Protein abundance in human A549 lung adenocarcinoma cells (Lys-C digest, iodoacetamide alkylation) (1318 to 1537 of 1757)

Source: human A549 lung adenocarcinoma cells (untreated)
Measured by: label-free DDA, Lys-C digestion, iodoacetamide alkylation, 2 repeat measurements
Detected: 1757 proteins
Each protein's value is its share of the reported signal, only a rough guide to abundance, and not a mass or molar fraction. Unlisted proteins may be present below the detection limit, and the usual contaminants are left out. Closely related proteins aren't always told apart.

ACO1 (Cytoplasmic aconitate hydratase): 23 ppm, seen in 1 of 2; WDR36 (WD repeat-containing protein 36): 23 ppm, seen in 1 of 2; NDUFS5 (NADH dehydrogenase [ubiquinone] iron-sulfur protein 5): 23 ppm, seen in 1 of 2; BIN1 (Myc box-dependent-interacting protein 1): 23 ppm, seen in 1 of 2; CTR9 (RNA polymerase-associated protein CTR9 homolog): 23 ppm, seen in 1 of 2; FAM120A (Constitutive coactivator of PPAR-gamma-like protein 1): 23 ppm, seen in 1 of 2; NIPSNAP2 (Protein NipSnap homolog 2): 22 ppm, seen in 1 of 2; MAPRE2 (Microtubule-associated protein RP/EB family member 2): 22 ppm, seen in 1 of 2; BPTF (Nucleosome-remodeling factor subunit BPTF): 22 ppm, seen in 1 of 2; FLOT1 (Flotillin-1): 22 ppm, seen in 1 of 2; NKRF (NF-kappa-B-repressing factor): 22 ppm, seen in 1 of 2; QKI (KH domain-containing RNA-binding protein QKI): 22 ppm, seen in 1 of 2; FKBP2 (Peptidyl-prolyl cis-trans isomerase FKBP2): 22 ppm, seen in 1 of 2; MBD3 (Methyl-CpG-binding domain protein 3): 22 ppm, seen in 1 of 2; CHCHD6 (MICOS complex subunit MIC25): 22 ppm, seen in 1 of 2; LYAR (Cell growth-regulating nucleolar protein): 22 ppm, seen in 1 of 2; FAM50A (Protein FAM50A): 22 ppm, seen in 1 of 2; TCERG1 (Transcription elongation regulator 1): 22 ppm, seen in 1 of 2.
ALG5 (Dolichyl-phosphate beta-glucosyltransferase): 22 ppm, seen in 1 of 2; PECR (Peroxisomal trans-2-enoyl-CoA reductase): 21 ppm, seen in 1 of 2; MBOAT7 (Membrane-bound acylglycerophosphatidylinositol O-acyltransferase MBOAT7): 21 ppm, seen in 1 of 2; URI1 (Unconventional prefoldin RPB5 interactor 1): 21 ppm, seen in 1 of 2; RAI14 (Ankycorbin): 21 ppm, seen in 1 of 2; NPTN (Neuroplastin): 21 ppm, seen in 1 of 2; TP53BP1 (TP53-binding protein 1): 21 ppm, seen in 1 of 2; NUP35 (Nucleoporin NUP35): 21 ppm, seen in 1 of 2; KIF4A (Chromosome-associated kinesin KIF4A): 21 ppm, seen in 1 of 2; PPP1R10 (Serine/threonine-protein phosphatase 1 regulatory subunit 10): 21 ppm, seen in 1 of 2; RAB11FIP5 (Rab11 family-interacting protein 5): 21 ppm, seen in 1 of 2; SH3KBP1 (SH3 domain-containing kinase-binding protein 1): 21 ppm, seen in 1 of 2; GOLGA5 (Golgin subfamily A member 5): 21 ppm, seen in 1 of 2; FLYWCH2/FLYWCH1 (FLYWCH family member 2): 21 ppm, seen in 1 of 2; CELF1/CELF2 (CUGBP Elav-like family member 1): 21 ppm, seen in 1 of 2; DDX10 (Probable ATP-dependent RNA helicase DDX10): 21 ppm, seen in 1 of 2; WDR12 (Ribosome biogenesis protein WDR12): 21 ppm, seen in 1 of 2; WASF2 (Actin-binding protein WASF2): 21 ppm, seen in 1 of 2.
COX6C (Cytochrome c oxidase subunit 6C): 21 ppm, seen in 1 of 2; CNPY2 (Protein canopy homolog 2): 21 ppm, seen in 1 of 2; SRSF11 (Serine/arginine-rich splicing factor 11): 21 ppm, seen in 1 of 2; TRAF2 (TNF receptor-associated factor 2): 21 ppm, seen in 1 of 2; NUDCD1 (NudC domain-containing protein 1): 20 ppm, seen in 1 of 2; SH3GL1 (Endophilin-A2): 20 ppm, seen in 1 of 2; ANLN (Anillin): 20 ppm, seen in 1 of 2; SLC27A2 (Long-chain fatty acid transport protein 2): 20 ppm, seen in 1 of 2; HAGH (Hydroxyacylglutathione hydrolase, mitochondrial): 20 ppm; COG1 (Conserved oligomeric Golgi complex subunit 1): 20 ppm; SPATS2 (Spermatogenesis-associated serine-rich protein 2): 20 ppm, seen in 1 of 2; TRIP11 (Thyroid receptor-interacting protein 11): 20 ppm, seen in 1 of 2; LTN1 (E3 ubiquitin-protein ligase listerin): 20 ppm; PYCR2 (Pyrroline-5-carboxylate reductase 2): 20 ppm, seen in 1 of 2; ZNF281 (Zinc finger protein 281): 20 ppm, seen in 1 of 2; IDI1 (Isopentenyl-diphosphate Delta-isomerase 1): 20 ppm, seen in 1 of 2; RDH11 (Retinol dehydrogenase 11): 20 ppm, seen in 1 of 2; CBX1 (Chromobox protein homolog 1): 20 ppm, seen in 1 of 2.
SEPTIN10 (Septin-10): 20 ppm, seen in 1 of 2; EIF4E (Eukaryotic translation initiation factor 4E): 20 ppm, seen in 1 of 2; ESF1 (ESF1 homolog): 20 ppm, seen in 1 of 2; LUC7L (Putative RNA-binding protein Luc7-like 1): 20 ppm, seen in 1 of 2; DIDO1 (Death-inducer obliterator 1): 20 ppm, seen in 1 of 2; ACAD9 (Complex I assembly factor ACAD9, mitochondrial): 20 ppm, seen in 1 of 2; RACGAP1 (Rac GTPase-activating protein 1): 20 ppm, seen in 1 of 2; NCAPD2 (Condensin complex subunit 1): 20 ppm, seen in 1 of 2; CSTF3 (Cleavage stimulation factor subunit 3): 20 ppm, seen in 1 of 2; DLG1 (Disks large homolog 1): 19 ppm, seen in 1 of 2; SEPTIN6 (Septin-6): 19 ppm, seen in 1 of 2; JUND (Transcription factor JunD): 19 ppm, seen in 1 of 2; DNMT1 (DNA (cytosine-5)-methyltransferase 1): 19 ppm, seen in 1 of 2; RPL7L1 (Ribosomal protein uL30-like): 19 ppm, seen in 1 of 2; PYM1 (Partner of Y14 and mago): 19 ppm, seen in 1 of 2; MRRF (Ribosome-recycling factor, mitochondrial): 19 ppm, seen in 1 of 2; NANS (N-acetylneuraminate-9-phosphate synthase): 19 ppm, seen in 1 of 2; RUFY1 (RUN and FYVE domain-containing protein 1): 19 ppm, seen in 1 of 2.
GRSF1 (G-rich sequence factor 1): 19 ppm, seen in 1 of 2; ITGAV (Integrin alpha-V): 19 ppm, seen in 1 of 2; DNAJC8 (DnaJ homolog subfamily C member 8): 19 ppm, seen in 1 of 2; RBM26 (RNA-binding protein 26): 19 ppm; CAPG (Macrophage-capping protein): 19 ppm, seen in 1 of 2; OPA1 (Dynamin-like GTPase OPA1, mitochondrial): 19 ppm, seen in 1 of 2; ALDH9A1 (4-trimethylaminobutyraldehyde dehydrogenase): 19 ppm, seen in 1 of 2; RNF20 (E3 ubiquitin-protein ligase BRE1A): 19 ppm, seen in 1 of 2; RPF2 (Ribosome production factor 2 homolog): 19 ppm, seen in 1 of 2; MRPS35 (Small ribosomal subunit protein mS35): 18 ppm, seen in 1 of 2; ADA (Adenosine deaminase): 18 ppm, seen in 1 of 2; EFHD2/EFHD1 (EF-hand domain-containing protein D2): 18 ppm, seen in 1 of 2; IDH3G (Isocitrate dehydrogenase [NAD] subunit gamma, mitochondrial): 18 ppm, seen in 1 of 2; SIRPA/SIRPG/SIRPB1 (Tyrosine-protein phosphatase non-receptor type substrate 1): 18 ppm, seen in 1 of 2; FKBP15 (FK506-binding protein 15): 18 ppm, seen in 1 of 2; PDIA5 (Protein disulfide-isomerase A5): 18 ppm, seen in 1 of 2; TIPRL (TIP41-like protein): 18 ppm, seen in 1 of 2; SRP9 (Signal recognition particle 9 kDa protein): 18 ppm, seen in 1 of 2.
AHSA1 (Activator of 90 kDa heat shock protein ATPase homolog 1): 18 ppm, seen in 1 of 2; GABARAP/GABARAPL1 (Gamma-aminobutyric acid receptor-associated protein): 18 ppm, seen in 1 of 2; UBAP2 (Ubiquitin-associated protein 2): 18 ppm, seen in 1 of 2; ADD3 (Gamma-adducin): 18 ppm, seen in 1 of 2; NUDCD3 (NudC domain-containing protein 3): 18 ppm, seen in 1 of 2; POGZ (Pogo transposable element with ZNF domain): 18 ppm, seen in 1 of 2; SCYL2 (SCY1-like protein 2): 18 ppm, seen in 1 of 2; ST13P4/ST13/ST13P5 (Putative protein FAM10A4): 18 ppm, seen in 1 of 2; DDX23 (Probable ATP-dependent RNA helicase DDX23): 18 ppm, seen in 1 of 2; CCDC186 (Coiled-coil domain-containing protein 186): 18 ppm, seen in 1 of 2; RANBP3 (Ran-binding protein 3): 18 ppm, seen in 1 of 2; NAA15 (N-alpha-acetyltransferase 15, NatA auxiliary subunit): 18 ppm, seen in 1 of 2; CTBP1 (C-terminal-binding protein 1): 18 ppm, seen in 1 of 2; EIF3D (Eukaryotic translation initiation factor 3 subunit D): 17 ppm, seen in 1 of 2; STAM2 (Signal transducing adapter molecule 2): 17 ppm, seen in 1 of 2; CYCS (Cytochrome c): 17 ppm, seen in 1 of 2; ARHGAP18 (Rho GTPase-activating protein 18): 17 ppm, seen in 1 of 2; YTHDF3 (YTH domain-containing family protein 3): 17 ppm, seen in 1 of 2.
NCBP1 (Nuclear cap-binding protein subunit 1): 17 ppm, seen in 1 of 2; NUP54 (Nucleoporin p54): 17 ppm, seen in 1 of 2; PLAA (Phospholipase A-2-activating protein): 17 ppm, seen in 1 of 2; THOC1 (THO complex subunit 1): 17 ppm, seen in 1 of 2; NUP58 (Nucleoporin p58/p45): 17 ppm, seen in 1 of 2; DHX8 (ATP-dependent RNA helicase DHX8): 17 ppm, seen in 1 of 2; SUMO1 (Small ubiquitin-related modifier 1): 17 ppm, seen in 1 of 2; TMEM214 (Transmembrane protein 214): 17 ppm, seen in 1 of 2; ACTL6A (Actin-like protein 6A): 17 ppm, seen in 1 of 2; GTF2F2 (General transcription factor IIF subunit 2): 16 ppm, seen in 1 of 2; SEL1L (Protein sel-1 homolog 1): 16 ppm, seen in 1 of 2; TIMM50 (Mitochondrial import inner membrane translocase subunit TIM50): 16 ppm, seen in 1 of 2; FLII (Protein flightless-1 homolog): 16 ppm, seen in 1 of 2; FAHD2A/FAHD2B (Oxaloacetate tautomerase FAHD2A, mitochondrial): 16 ppm, seen in 1 of 2; IFT27 (Intraflagellar transport protein 27 homolog): 16 ppm, seen in 1 of 2; S100A13 (Protein S100-A13): 16 ppm, seen in 1 of 2; GNS (N-acetylglucosamine-6-sulfatase): 16 ppm, seen in 1 of 2; PSMD13 (26S proteasome non-ATPase regulatory subunit 13): 16 ppm, seen in 1 of 2.
SRPK1 (SRSF protein kinase 1): 16 ppm, seen in 1 of 2; ERBIN (Erbin): 16 ppm, seen in 1 of 2; RRP1 (Ribosomal RNA processing protein 1 homolog A): 16 ppm, seen in 1 of 2; GPAT3 (Glycerol-3-phosphate acyltransferase 3): 16 ppm, seen in 1 of 2; BZW2 (eIF5-mimic protein 1): 16 ppm, seen in 1 of 2; CUL3 (Cullin-3): 16 ppm, seen in 1 of 2; PDZK1 (Na(+)/H(+) exchange regulatory cofactor NHE-RF3): 16 ppm, seen in 1 of 2; PAM16 (Mitochondrial import inner membrane translocase subunit TIM16): 16 ppm, seen in 1 of 2; SLC30A1 (Proton-coupled zinc antiporter SLC30A1): 16 ppm, seen in 1 of 2; FASTKD2 (FAST kinase domain-containing protein 2, mitochondrial): 16 ppm, seen in 1 of 2; HDGFL2 (Hepatoma-derived growth factor-related protein 2): 16 ppm, seen in 1 of 2; ATRX (Transcriptional regulator ATRX): 16 ppm, seen in 1 of 2; PTGES2 (Prostaglandin E synthase 2): 16 ppm, seen in 1 of 2; CLIP2 (CAP-Gly domain-containing linker protein 2): 16 ppm, seen in 1 of 2; RAB27B/RAB27A (Ras-related protein Rab-27B): 16 ppm, seen in 1 of 2; RECQL (ATP-dependent DNA helicase Q1): 16 ppm, seen in 1 of 2; BACC1 (BPTF-associated chromatin complex component 1): 16 ppm, seen in 1 of 2; SMNDC1 (Survival of motor neuron-related-splicing factor 30): 15 ppm, seen in 1 of 2.
GTF2E2 (Transcription initiation factor IIE subunit beta): 15 ppm, seen in 1 of 2; CIAPIN1 (Anamorsin): 15 ppm, seen in 1 of 2; PCBP2 (Poly(rC)-binding protein 2): 15 ppm, seen in 1 of 2; CPD (Carboxypeptidase D): 15 ppm, seen in 1 of 2; POLR1A (DNA-directed RNA polymerase I subunit RPA1): 15 ppm, seen in 1 of 2; PIGK (GPI-anchor transamidase): 15 ppm, seen in 1 of 2; ERO1A (ERO1-like protein alpha): 15 ppm, seen in 1 of 2; ITGA2 (Integrin alpha-2): 15 ppm, seen in 1 of 2; DSN1 (Kinetochore-associated protein DSN1 homolog): 15 ppm, seen in 1 of 2; SLK (STE20-like serine/threonine-protein kinase): 15 ppm, seen in 1 of 2; PPP4R2 (Serine/threonine-protein phosphatase 4 regulatory subunit 2): 15 ppm, seen in 1 of 2; MBD2 (Methyl-CpG-binding domain protein 2): 15 ppm, seen in 1 of 2; UBTF (Nucleolar transcription factor 1): 15 ppm, seen in 1 of 2; TMF1 (TATA element modulatory factor): 15 ppm, seen in 1 of 2; THOC5 (THO complex subunit 5): 15 ppm, seen in 1 of 2; SELENOF (Selenoprotein F): 15 ppm, seen in 1 of 2; GNL2 (Nucleolar GTP-binding protein 2): 15 ppm, seen in 1 of 2; NUP205 (Nuclear pore complex protein Nup205): 15 ppm, seen in 1 of 2.
GTF3C3 (General transcription factor 3C polypeptide 3): 15 ppm, seen in 1 of 2; CLCC1 (Chloride channel CLIC-like protein 1): 14 ppm, seen in 1 of 2; PPP1CB (Serine/threonine-protein phosphatase PP1-beta catalytic subunit): 14 ppm, seen in 1 of 2; ADAM10 (Disintegrin and metalloproteinase domain-containing protein 10): 14 ppm, seen in 1 of 2; CARMIL1 (F-actin-uncapping protein LRRC16A): 14 ppm, seen in 1 of 2; ARGLU1 (Arginine and glutamate-rich protein 1): 14 ppm, seen in 1 of 2; LIG1 (DNA ligase 1): 14 ppm, seen in 1 of 2; PIK3R4 (Phosphoinositide 3-kinase regulatory subunit 4): 14 ppm, seen in 1 of 2; RRP8 (Ribosomal RNA-processing protein 8): 14 ppm, seen in 1 of 2; ACTR10 (Actin-related protein 10): 14 ppm, seen in 1 of 2; GGCT (Gamma-glutamylcyclotransferase): 14 ppm, seen in 1 of 2; CPSF6 (Cleavage and polyadenylation specificity factor subunit 6): 14 ppm, seen in 1 of 2; VAT1 (Synaptic vesicle membrane protein VAT-1 homolog): 14 ppm, seen in 1 of 2; GNAQ (Guanine nucleotide-binding protein G(q) subunit alpha): 14 ppm, seen in 1 of 2; NAE1 (NEDD8-activating enzyme E1 regulatory subunit): 14 ppm, seen in 1 of 2; PREB (Guanine nucleotide-exchange factor SEC12): 14 ppm, seen in 1 of 2; GOLGA3 (Golgin subfamily A member 3): 14 ppm, seen in 1 of 2; GGH (Gamma-glutamyl hydrolase): 14 ppm, seen in 1 of 2.
SRSF6 (Serine/arginine-rich splicing factor 6): 14 ppm, seen in 1 of 2; BUD31 (Protein BUD31 homolog): 14 ppm, seen in 1 of 2; UPF1 (Regulator of nonsense transcripts 1): 14 ppm, seen in 1 of 2; TXNRD2 (Thioredoxin reductase 2, mitochondrial): 14 ppm, seen in 1 of 2; ARPC2 (Actin-related protein 2/3 complex subunit 2): 14 ppm, seen in 1 of 2; SRP19 (Signal recognition particle 19 kDa protein): 14 ppm, seen in 1 of 2; AHCYL2 (Adenosylhomocysteinase 3): 14 ppm, seen in 1 of 2; HDDC2 (5'-deoxynucleotidase HDDC2): 14 ppm, seen in 1 of 2; SLC39A7 (Zinc transporter SLC39A7): 14 ppm, seen in 1 of 2; PTPRJ (Receptor-type tyrosine-protein phosphatase eta): 14 ppm, seen in 1 of 2; ERP44 (Endoplasmic reticulum resident protein 44): 14 ppm, seen in 1 of 2; LYPLA1 (Acyl-protein thioesterase 1): 14 ppm, seen in 1 of 2; SAP18 (Histone deacetylase complex subunit SAP18): 14 ppm, seen in 1 of 2; CYC1 (Cytochrome c1, heme protein, mitochondrial): 13 ppm, seen in 1 of 2; PUS7 (Pseudouridylate synthase 7 homolog): 13 ppm, seen in 1 of 2; PLXNB2 (Plexin-B2): 13 ppm, seen in 1 of 2; TSC22D1 (TSC22 domain family protein 1): 13 ppm, seen in 1 of 2; SRFBP1 (Serum response factor-binding protein 1): 13 ppm, seen in 1 of 2.
ITPR3 (Inositol 1,4,5-trisphosphate-gated calcium channel ITPR3): 13 ppm, seen in 1 of 2; ORC2 (Origin recognition complex subunit 2): 13 ppm, seen in 1 of 2; YTHDF1 (YTH domain-containing family protein 1): 13 ppm, seen in 1 of 2; S100A11 (Protein S100-A11): 13 ppm, seen in 1 of 2; IL18 (Interleukin-18): 13 ppm, seen in 1 of 2; MTCL1 (Microtubule cross-linking factor 1): 13 ppm, seen in 1 of 2; ZNF346 (Zinc finger protein 346): 13 ppm, seen in 1 of 2; TRNT1 (CCA tRNA nucleotidyltransferase 1, mitochondrial): 13 ppm, seen in 1 of 2; HNRNPLL (Heterogeneous nuclear ribonucleoprotein L-like): 13 ppm, seen in 1 of 2; IGBP1 (Immunoglobulin-binding protein 1): 13 ppm, seen in 1 of 2; USP14 (Ubiquitin carboxyl-terminal hydrolase 14): 13 ppm, seen in 1 of 2; NEMF (Ribosome quality control complex subunit NEMF): 13 ppm, seen in 1 of 2; SNX1 (Sorting nexin-1): 12 ppm, seen in 1 of 2; GIGYF2 (GRB10-interacting GYF protein 2): 12 ppm, seen in 1 of 2; BOD1L1 (Biorientation of chromosomes in cell division protein 1-like 1): 12 ppm, seen in 1 of 2; MON2 (Protein MON2 homolog): 12 ppm, seen in 1 of 2; NCOR2 (Nuclear receptor corepressor 2): 12 ppm, seen in 1 of 2; PRPF31 (U4/U6 small nuclear ribonucleoprotein Prp31): 12 ppm, seen in 1 of 2.
FAM98B (Protein FAM98B): 12 ppm, seen in 1 of 2; HTATSF1 (17S U2 SnRNP complex component HTATSF1): 12 ppm, seen in 1 of 2; CHD1 (Chromodomain-helicase-DNA-binding protein 1): 12 ppm, seen in 1 of 2; UBFD1 (Ubiquitin domain-containing protein UBFD1): 12 ppm, seen in 1 of 2.